# PADG_08503 (Phosphoenolpyruvate carboxykinase (ATP)) in Paracoccidioides brasiliensis [C1GML7]

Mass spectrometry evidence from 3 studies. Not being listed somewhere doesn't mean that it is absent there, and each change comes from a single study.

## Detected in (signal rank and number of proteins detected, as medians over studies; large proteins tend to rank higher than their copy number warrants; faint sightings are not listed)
- yeast cells	#130 of 1200 (1 study)
- cultured cells	#240 of 1000 (2 studies, 130 to 360)

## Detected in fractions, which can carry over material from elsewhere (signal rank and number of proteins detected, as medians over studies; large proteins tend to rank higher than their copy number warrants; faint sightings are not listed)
- cultured cells, extracellular vesicles	#160 of 660 (1 study)